**Bile acids in the intestinal contents of untreated male mice**

Cecal luminal contents were collected from male mice given no antibiotics, the untreated reference in a study of antibiotic effects on gut bile acids. Mouse liver secretes mainly taurine-conjugated cholic and muricholic acids. Resident bacteria deconjugate these and turn them into secondary bile acids, which influence germination of Clostridioides difficile spores.

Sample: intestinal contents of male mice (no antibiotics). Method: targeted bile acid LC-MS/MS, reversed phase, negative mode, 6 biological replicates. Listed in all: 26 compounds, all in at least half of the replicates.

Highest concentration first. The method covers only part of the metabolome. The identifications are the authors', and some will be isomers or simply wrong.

{"name": "Tauro-beta-muricholic acid", "found in": "6/6"}
{"name": "Tauro-alpha-muricholic acid", "found in": "6/6"}
{"name": "Cholic acid", "found in": "6/6"}
{"name": "beta-Muricholic acid", "found in": "6/6"}
{"name": "Taurocholic acid", "found in": "6/6"}
{"name": "Taurochenodeoxycholic acid", "found in": "6/6"}
{"name": "Deoxycholic acid", "found in": "6/6"}
{"name": "Taurodeoxycholic acid", "found in": "6/6"}
{"name": "Omega-muricholic acid", "found in": "6/6"}
{"name": "alpha-Muricholic acid", "found in": "6/6"}
{"name": "3alpha,7alpha,12alpha-Trihydroxycholestanoic acid", "found in": "5/6"}
{"name": "Isolithocholic acid", "found in": "6/6"}
{"name": "Ursodeoxycholic acid", "found in": "6/6"}
{"name": "Hyodeoxycholic acid", "found in": "6/6"}
{"name": "Taurohyodeoxycholic acid", "found in": "6/6"}
{"name": "Chenodeoxycholic acid", "found in": "6/6"}
{"name": "Lithocholic acid", "found in": "6/6"}
{"name": "Hyocholic acid", "found in": "6/6"}
{"name": "Glycocholic acid", "found in": "5/6"}
{"name": "Glycochenodeoxycholic acid", "found in": "6/6"}
{"name": "Glycohyocholic acid", "found in": "4/6"}
{"name": "Glycolithocholic acid", "found in": "3/6"}
{"name": "Taurolithocholic acid", "found in": "6/6"}
{"name": "Glycohyodeoxycholic acid", "found in": "6/6"}
{"name": "Glycodeoxycholic acid", "found in": "6/6"}
{"name": "Glycoursodeoxycholic acid", "found in": "5/6"}

Taurine-conjugated beta- and alpha-muricholic acid dominate. Unconjugated cholic and beta-muricholic acid come next, and glycine-conjugated forms are only traces, consistent with taurine being the main conjugate in mice.